Pseudomonas aeruginosa PA14_46740 (YbaK/aminoacyl-tRNA synthetase-associated domain-containing protein)

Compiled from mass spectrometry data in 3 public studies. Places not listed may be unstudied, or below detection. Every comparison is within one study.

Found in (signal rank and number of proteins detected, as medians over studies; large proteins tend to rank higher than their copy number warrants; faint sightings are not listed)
- cultured cells — #1900 of 3300 (2 studies, 770 to 3000)

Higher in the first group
- Pseudomonas aeruginosa UCBPP-PA14 cells in MOPS minimal medium | nutrient-replete growth vs 48 h nitrogen starvation | 2.7-fold (n=4)
- Pseudomonas aeruginosa PA14 liquid cultures | 6 h vs 1 h of growth | 2.5-fold (n=4)